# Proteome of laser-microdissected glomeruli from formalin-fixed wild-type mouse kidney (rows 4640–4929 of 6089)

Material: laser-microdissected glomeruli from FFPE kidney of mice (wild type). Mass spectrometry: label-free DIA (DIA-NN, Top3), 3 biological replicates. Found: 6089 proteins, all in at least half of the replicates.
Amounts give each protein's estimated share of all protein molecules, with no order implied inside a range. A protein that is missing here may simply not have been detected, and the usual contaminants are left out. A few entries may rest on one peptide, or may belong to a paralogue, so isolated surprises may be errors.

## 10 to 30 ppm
APOBEC1 complementation factor (A1cf) [Q5YD48]; Actin filament-associated protein 1-like 1 (Afap1l1) [Q8BZI0]; Alsin (Als2) [Q920R0]; Angiopoietin-2 (Angpt2) [O35608]; Ankyrin repeat and LEM domain-containing protein 2 (Ankle2) [Q6P1H6]; Ankyrin repeat domain-containing protein 10 (Ankrd10) [Q99LW0]; Anillin (Anln) [Q8K298]; AP-1 complex subunit sigma-1A (Ap1s1) [P61967]; Apoptotic protease-activating factor 1 (Apaf1) [O88879]; Aprataxin and PNK-like factor (Aplf) [Q9D842]; Brefeldin A-inhibited guanine nucleotide-exchange protein 3 (Arfgef3) [Q3UGY8]; ADP-ribosylation factor-like protein 5A (Arl5a/Arl5c/Arl5b) [Q80ZU0]; ADP-ribosylation factor-like protein 6 (Arl6) [O88848]; PRA1 family protein 3 (Arl6ip5) [Q8R5J9]; Activating signal cointegrator 1 complex subunit 2 (Ascc2) [Q91WR3]; Autophagy-related protein 16-1 (Atg16l1) [Q8C0J2]; Autophagy-related protein 2 homolog B (Atg2b) [Q80XK6]; Autophagy protein 5 (Atg5) [Q99J83].
Phospholipid-transporting ATPase 11C (Atp11c) [Q9QZW0]; V-type proton ATPase subunit S1 (Atp6ap1) [Q9R1Q9]; ATP synthase mitochondrial F1 complex assembly factor 2 (Atpaf2) [Q91YY4]; Uncharacterized protein C1orf122 homolog (B1ARW8); BAG family molecular chaperone regulator 4 (Bag4) [Q8CI61]; BRCA2 and CDKN1A-interacting protein (Bccip) [Q9CWI3]; BET1 homolog (Bet1) [O35623]; BET1-like protein (Bet1l) [O35153]; Bridging integrator 2 (Bin2) [D3Z6Q9]; BCL2/adenovirus E1B 19 kDa protein-interacting protein 3-like (Bnip3l) [Q9Z2F7]; Bisphosphoglycerate mutase (Bpgm) [P15327]; Carbonic anhydrase 12 (Ca12) [Q8CI85]; Calmodulin-regulated spectrin-associated protein 1 (Camsap1) [A2AHC3]; Caskin-1 (Caskin1) [Q6P9K8]; Caspase-7 (Casp7) [P97864]; Coiled-coil domain-containing protein 12 (Ccdc12) [Q8R344]; Coiled-coil domain-containing protein 186 (Ccdc186) [Q8C9S4]; Coiled-coil domain-containing protein 86 (Ccdc86) [Q9JJ89].
Girdin (Ccdc88a) [Q5SNZ0]; G1/S-specific cyclin-D1 (Ccnd1) [P25322]; Cyclin-T1 (Ccnt1) [Q9QWV9]; Cdc42 effector protein 1 (Cdc42ep1) [Q91W92]; Cadherin-1 (Cdh1) [P09803]; Cyclin-dependent kinase 12 (Cdk12/Cdk13) [Q14AX6]; Centrosomal protein of 135 kDa (Cep135) [Q6P5D4]; Centrosome-associated protein CEP250 (Cep250) [Q60952]; Centrosomal protein of 97 kDa (Cep97) [Q9CZ62]; Acylcarnitine hydrolase (Ces2c) [Q91WG0]; Charged multivesicular body protein 2a (Chmp2a) [Q9DB34]; Serine/threonine-protein kinase ICK (Cilk1) [Q9JKV2]; Metal transporter CNNM3 (Cnnm3) [Q32NY4]; Cytochrome c oxidase assembly factor 7 (Coa7) [Q921H9]; Cochlin (Coch) [Q62507]; Cytochrome c oxidase assembly protein COX20, mitochondrial (Cox20) [Q9D7J4]; Copine-2 (Cpne2) [P59108]; Protein crumbs homolog 3 (Crb3) [Q8QZT4].
Peroxisomal carnitine O-octanoyltransferase (Crot) [Q9DC50]; Pro-cathepsin H (Ctsh) [P49935]; Cathepsin S (Ctss) [O70370]; Diacylglycerol lipase-alpha (Dagla) [Q6WQJ1]; Death-associated protein kinase 1 (Dapk1) [Q80YE7]; Aspartate--tRNA ligase, mitochondrial (Dars2) [Q8BIP0]; Decorin (Dcn) [P28654]; Protein DENND6A (Dennd6a) [Q8BH65]; ATP-dependent RNA helicase DHX8 (Dhx8) [A2A4P0]; Mitochondrial import inner membrane translocase subunit TIM14 (Dnajc19) [Q9CQV7]; DnaJ homolog subfamily C member 30, mitochondrial (Dnajc30) [P59041]; Deoxyribonuclease-1 (Dnase1) [P49183]; Deoxynucleotidyltransferase terminal-interacting protein 2 (Dnttip2) [Q8R2M2]; Dedicator of cytokinesis protein 10 (Dock10) [Q8BZN6]; Dedicator of cytokinesis protein 9 (Dock9) [Q8BIK4]; Segment polarity protein dishevelled homolog DVL-1 (Dvl1) [P51141]; Bis(5'-adenosyl)-triphosphatase enpp4 (Enpp4) [Q8BTJ4]; Ephrin type-A receptor 2 (Epha2) [Q03145].
DNA repair endonuclease XPF (Ercc4) [Q9QZD4]; Endoplasmic reticulum lectin 1 (Erlec1) [Q8VEH8]; EvC complex member EVC (Evc) [P57680]; Coagulation factor XIII A chain (F13a1) [Q8BH61]; FAS-associated death domain protein (Fadd) [Q61160]; Fatty acid desaturase 3 (Fads3) [Q9JJE7]; Protein FAM50B (Fam50b/Fam50a) [Q9WTJ8]; Protein FAM98A (Fam98a) [Q3TJZ6]; FAST kinase domain-containing protein 2, mitochondrial (Fastkd2) [Q922E6]; F-box only protein 3 (Fbxo3) [Q9DC63]; F-box only protein 7 (Fbxo7) [Q3U7U3]; Tyrosine-protein kinase Fer (Fer/Fes) [P70451]; FHF complex subunit HOOK-interacting protein 1B (Fhip1b) [Q3U2I3]; Peptidyl-prolyl cis-trans isomerase FKBP11 (Fkbp11) [Q9D1M7]; FERM domain-containing protein 4A (Frmd4a) [Q8BIE6]; Tissue alpha-L-fucosidase (Fuca1) [Q99LJ1]; GAS2-like protein 1 (Gas2l1) [Q8JZP9]; Golgi to ER traffic protein 4 homolog (Get4) [Q9D1H7].
Glucocorticoid-induced transcript 1 protein (Glcci1) [Q8K3I9]; Glomulin (Glmn) [Q8BZM1]; Glycolipid transfer protein (Gltp) [Q9JL62]; Guanine nucleotide-binding protein subunit alpha-12 (Gna12) [P27600]; Dihydroxyacetone phosphate acyltransferase (Gnpat) [P98192]; Golgi phosphoprotein 3 (Golph3) [Q9CRA5]; G patch domain-containing protein 11 (Gpatch11) [Q3UFS4]; Neuronal membrane glycoprotein M6-a (Gpm6a) [P35802]; GPN-loop GTPase 1 (Gpn1) [Q8VCE2]; Transcription initiation factor IIA subunit 1 (Gtf2a1) [Q99PM3]; Beta-glucuronidase (Gusb) [P12265]; Histone deacetylase 4 (Hdac4) [Q6NZM9]; HEAT repeat-containing protein 6 (Heatr6) [Q6P1G0]; Hephaestin (Heph) [Q9Z0Z4]; Heme oxygenase 2 (Hmox2) [O70252]; IgE-binding protein (Iap) [P03975]; Protein Red (Ik) [Q9Z1M8]; NF-kappa-B essential modulator (Ikbkg) [O88522].
Integrator complex subunit 13 (IntS13) [Q8QZV7]; Importin-11 (Ipo11) [Q8K2V6]; Interleukin-1 receptor-associated kinase 1 (Irak1) [Q62406]; Interferon-stimulated 20 kDa exonuclease-like 2 (Isg20l2) [Q3U1G5]; Integrin beta-3 (Itgb3) [O54890]; Kazrin (Kazn) [Q69ZS8]; Keratinocyte-associated transmembrane protein 2 (Kct2) [Q8K201]; BTB/POZ domain-containing protein KCTD5 (Kctd5) [Q8VC57]; Kelch-like ECH-associated protein 1 (Keap1) [Q9Z2X8]; Dyslexia-associated protein KIAA0319-like protein (Kiaa0319l) [Q8K135]; Kelch domain-containing protein 4 (Klhdc4) [Q921I2]; Kallikrein-1 (Klk1) [P15947]; Histone-lysine N-methyltransferase 2B (Kmt2b) [O08550]; RNA polymerase-associated protein LEO1 (Leo1) [Q5XJE5]; Protein LSM14 homolog B (Lsm14b) [Q8CGC4]; Latent-transforming growth factor beta-binding protein 1 (Ltbp1) [Q8CG19]; Dolichyl-diphosphooligosaccharide--protein glycosyltransferase subunit MAGT1 (Magt1) [Q9CQY5]; Mannosyl-oligosaccharide 1,2-alpha-mannosidase IA (Man1a1) [P45700].
Microtubule-associated protein 1B (Map1b) [P14873]; Dual specificity mitogen-activated protein kinase kinase 7 (Map2k7) [Q8CE90]; Mitogen-activated protein kinase kinase kinase 4 (Map3k4) [O08648]; Mitogen-activated protein kinase kinase kinase kinase 3 (Map4k3) [Q99JP0]; E3 ubiquitin-protein ligase MARCHF5 (Marchf5) [Q3KNM2]; MTOR-associated protein MEAK7 (Meak7) [Q8K0P3]; Mediator of RNA polymerase II transcription subunit 23 (Med23) [Q80YQ2]; Methionine aminopeptidase 1 (Metap1) [Q8BP48]; Lysosomal dipeptide transporter MFSD1 (Mfsd1) [Q9DC37]; Adenylyltransferase and sulfurtransferase MOCS3 (Mocs3) [A2BDX3]; Mitochondrial pyruvate carrier 2 (Mpc2) [Q9D023]; Large ribosomal subunit protein bL34m (Mrpl34) [Q99N91]; Large ribosomal subunit protein mL39 (Mrpl39) [Q9JKF7]; Large ribosomal subunit protein mL51 (Mrpl51) [Q9CPY1]; Small ribosomal subunit protein uS10m (Mrps10) [Q80ZK0]; DNA mismatch repair protein Msh2 (Msh2) [P43247]; Cytochrome b (Mt-Cyb) [P00158]; Microtubule cross-linking factor 2 (Mtcl2) [E1U8D0].
Mitochondrial fission regulator 1-like (Mtfr1l) [Q9CWE0]; Poly(A) RNA polymerase, mitochondrial (Mtpap) [Q9D0D3]; Major urinary protein 11 (Mup11/Mup1/Mup5/…) [P04938]; Matrix-remodeling-associated protein 7 (Mxra7) [Q9CZH7]; E3 ubiquitin-protein ligase MYCBP2 (Mycbp2) [Q7TPH6]; Myogenesis-regulating glycosidase (Myorg) [Q69ZQ1]; NFATC2-interacting protein (Nfatc2ip) [O09130]; Nuclear factor 1 B-type (Nfib) [P97863]; NF-kappa-B inhibitor beta (Nfkbib) [Q60778]; Neurogranin (Nrgn) [P60761]; NEDD8 ultimate buster 1 (Nub1) [P54729]; Nucleoporin Nup43 (Nup43) [P59235]; Occludin (Ocln) [Q61146]; Oxysterol-binding protein-related protein 1 (Osbpl1a) [Q91XL9]; OTU domain-containing protein 7B (Otud7b) [B2RUR8]; Esterase OVCA2 (Ovca2) [Q9D7E3]; Putative monooxygenase p33MONOX (P33monox) [Q9DBN4]; Pre-B-cell leukemia transcription factor 3 (Pbx3) [O35317].
Protein-L-isoaspartate O-methyltransferase domain-containing protein 1 (Pcmtd1) [P59913]; Prenylcysteine oxidase 1-like (Pcyox1l) [Q8C7K6]; Programmed cell death protein 6 (Pdcd6) [P12815]; cGMP-specific 3',5'-cyclic phosphodiesterase (Pde5a) [Q8CG03]; Platelet-derived growth factor receptor alpha (Pdgfra) [P26618]; [Pyruvate dehydrogenase (acetyl-transferring)] kinase isozyme 2, mitochondrial (Pdk2) [Q9JK42]; Glucose 1,6-bisphosphate synthase (Pgm2l1) [Q8CAA7]; PHD finger protein 14 (Phf14) [Q9D4H9]; Phosphoethanolamine/phosphocholine phosphatase (Phospho1) [Q8R2H9]; Piezo-type mechanosensitive ion channel component 1 (Piezo1) [E2JF22]; Phosphatidylinositol 4,5-bisphosphate 3-kinase catalytic subunit beta isoform (Pik3cb) [Q8BTI9]; Phospholipase B-like 1 (Plbd1) [Q8VCI0]; Pleckstrin homology domain-containing family A member 1 (Plekha1) [Q8BUL6]; Arginine/serine-rich protein PNISR (Pnisr) [A2AJT4]; Periostin (Postn) [Q62009]; Protein phosphatase 1D (Ppm1d) [Q9QZ67]; Serine/threonine-protein phosphatase 2A 65 kDa regulatory subunit A beta isoform (Ppp2r1b) [Q7TNP2]; Protein phosphatase PTC7 homolog (Pptc7) [Q6NVE9].
DNA-dependent protein kinase catalytic subunit (Prkdc) [P97313]; Pre-mRNA-splicing factor 38A (Prpf38a) [Q4FK66]; Phosphatidylserine synthase 2 (Ptdss2) [Q9Z1X2]; Protein tyrosine phosphatase type IVA 1 (Ptp4a1/Ptp4a2) [Q63739]; Receptor-type tyrosine-protein phosphatase gamma (Ptprg) [Q05909]; Pseudouridylate synthase 1 homolog (Pus1) [Q9WU56]; Sulfhydryl oxidase 1 (Qsox1) [Q8BND5]; Queuine tRNA-ribosyltransferase catalytic subunit 1 (Qtrt1) [Q9JMA2]; Ras-related protein Rab-3A (Rab3a) [P63011]; Retinoblastoma-associated protein (Rb1) [P13405]; RNA-binding protein 28 (Rbm28) [Q8CGC6]; RNA-binding protein 4B (Rbm4b/Rbm4) [Q8VE92]; Replication factor C subunit 4 (Rfc4) [Q99J62]; Ras and Rab interactor 3 (Rin3) [P59729]; 2-5A-dependent ribonuclease (Rnasel) [Q05921]; RING finger protein 11 (Rnf11) [Q9QYK7]; E3 ubiquitin-protein ligase RNF14 (Rnf14) [Q9JI90]; E3 ubiquitin-protein ligase RING2 (Rnf2) [Q9CQJ4].
RNA-binding protein Ro60 (RO60) [O08848]; Oxygen-regulated protein 1 (Rp1) [P56716]; RNA polymerase II-associated protein 1 (Rpap1) [Q80TE0]; Ribosomal RNA processing protein 1 homolog B (Rrp1b) [Q91YK2]; RWD domain-containing protein 4 (Rwdd4) [Q9CPR1]; Protein SAAL1 (Saal1) [Q9D2C2]; Splicing factor, arginine/serine-rich 19 (Scaf1) [Q5U4C3]; Scavenger receptor class B member 1 (Scarb1) [Q61009]; Short coiled-coil protein (Scoc) [Q78YZ6]; 45 kDa calcium-binding protein (Sdf4) [Q61112]; Serine hydrolase-like protein (Serhl) [Q9EPB5]; Alpha-2-antiplasmin (Serpinf2) [Q61247]; 14-3-3 protein sigma (Sfn) [O70456]; SH3 and PX domain-containing protein 2A (Sh3pxd2a) [O89032]; Sharpin (Sharpin) [Q91WA6]; Leucine-rich repeat protein SHOC-2 (Shoc2) [O88520]; Sialate O-acetylesterase (Siae) [P70665]; SID1 transmembrane family member 2 (Sidt2) [Q8CIF6].
Serine/threonine-protein kinase SIK3 (Sik3) [Q6P4S6]; Nucleotide exchange factor SIL1 (Sil1) [Q9EPK6]; Neutral amino acid transporter B(0) (Slc1a5) [P51912]; Mitoferrin-2 (Slc25a28) [Q8R0Z5]; Sodium/mannose cotransporter SLC5A10 (Slc5a10) [Q5SWY8]; Sodium/myo-inositol cotransporter 2 (Slc5a11) [Q8K0E3]; SWI/SNF-related matrix-associated actin-dependent regulator of chromatin subfamily D member 1 (Smarcd1) [Q61466]; Small integral membrane protein 12 (Smim12) [Q78RX3]; Smoothelin-like protein 2 (Smtnl2) [Q8CI12]; U1 small nuclear ribonucleoprotein C (Snrpc) [Q62241]; Snurportin-1 (Snupn) [Q80W37]; Son of sevenless homolog 1 (Sos1/Sos2) [Q62245]; Transcription factor SOX-17 (Sox17) [Q61473]; Leukosialin (Spn) [P15702]; Spectrin beta chain, erythrocytic (Sptb) [P15508]; Splicing regulatory glutamine/lysine-rich protein 1 (Srek1) [Q8BZX4]; CMP-N-acetylneuraminate-beta-galactosamide-alpha-2,3-sialyltransferase 2 (St3gal2) [Q11204]; Signal-transducing adaptor protein 2 (Stap2) [Q8R0L1].
Steryl-sulfatase (Sts) [P50427]; Syntaxin-5 (Stx5) [Q8K1E0]; SUN domain-containing ossification factor (Suco) [Q8C341]; TBC1 domain family member 13 (Tbc1d13) [Q8R3D1]; TBC1 domain family member 22A (Tbc1d22a) [Q8R5A6]; TATA box-binding protein-like 1 (Tbpl1) [P62340]; Transcription elongation factor A protein-like 3 (Tceal3/Tceal5) [Q8R0A5]; Ribosome quality control complex subunit TCF25 (Tcf25) [Q8R3L2]; Transcription factor A, mitochondrial (Tfam) [P40630]; Transcription factor EC (Tfec) [Q9WTW4]; Cytotoxic granule associated RNA binding protein TIA1 (Tia1) [P52912]; Tight junction protein ZO-3 (Tjp3) [Q9QXY1]; Transmembrane protein 14C (Tmem14c) [Q9CQN6]; Transmembrane protein 237 (Tmem237) [Q3V0J1]; Transmembrane protein 26 (Tmem26) [Q3UP23]; Meckelin (Tmem67) [Q8BR76]; EKC/KEOPS complex subunit Tp53rkb (Tp53rkb) [Q99PW4]; Trafficking protein particle complex subunit 1 (Trappc1) [Q5NCF2].
Trafficking protein particle complex subunit 6B (Trappc6b) [Q9D289]; Tripartite motif-containing protein 12A (Trim12a) [Q99PQ1]; Tripartite motif-containing protein 14 (Trim14) [Q8BVW3]; Transcription intermediary factor 1-alpha (Trim24) [Q64127]; tRNA (guanine(26)-N(2))-dimethyltransferase (Trmt1) [Q3TX08]; tRNA (adenine(58)-N(1))-methyltransferase non-catalytic subunit TRM6 (Trmt6) [Q8CE96]; tRNA-splicing endonuclease subunit Sen34 (Tsen34) [Q8BMZ5]; Tetraspanin-18 (Tspan18) [Q80WR1]; Tetratricopeptide repeat protein 28 (Ttc28) [Q80XJ3]; Tetratricopeptide repeat protein 4 (Ttc4) [Q8R3H9]; Transthyretin (Ttr) [P07309]; Gamma-tubulin complex component 6 (Tubgcp6) [G5E8P0]; Ubiquilin-4 (Ubqln4) [Q99NB8]; E3 ubiquitin-protein ligase UBR5 (Ubr5) [Q80TP3]; Ufm1-specific protease 2 (Ufsp2) [Q99K23]; UDP-glucuronosyltransferase 1A6 (Ugt1a6) [Q64435]; UDP-glucuronosyltransferase 3A1 (Ugt3a1) [Q3UP75]; UV radiation resistance-associated protein (Uvrag) [Q8K245].
Vesicle-associated membrane protein 7 (Vamp7) [P70280]; Vascular cell adhesion protein 1 (Vcam1) [P29533]; Intermembrane lipid transfer protein VPS13A (Vps13a) [Q5H8C4]; Vacuolar protein sorting-associated protein 26C (Vps26c) [O35075]; WD repeat domain phosphoinositide-interacting protein 3 (Wdr45b) [Q9CR39]; GATOR2 complex protein WDR59 (Wdr59) [Q8C0M0]; tRNA (34-2'-O)-methyltransferase regulator WDR6 (Wdr6) [Q99ME2]; Winged helix repair factor 1 (Whr1) [Q9JHN8]; NEDD4-like E3 ubiquitin-protein ligase WWP1 (Wwp1) [Q8BZZ3]; Exportin-T (Xpot) [Q9CRT8]; DNA repair protein XRCC4 (Xrcc4) [Q924T3]; Tyrosine--tRNA ligase, mitochondrial (Yars2) [Q8BYL4]; Protein YIPF3 (Yipf3) [Q3UDR8]; Protein archease (Zbtb8os) [Q505B7]; Zinc finger E-box-binding homeobox 1 (Zeb1) [Q64318]; Protein zer-1 homolog (Zer1) [Q80ZJ6]; AN1-type zinc finger protein 2B (Zfand2b) [Q91X58]; Zinc finger X-chromosomal protein (Zfx) [P17012].
Zinc finger protein 428 (Znf428) [Q8C1M2]; Zinc finger protein 687 (Znf687) [Q9D2D7].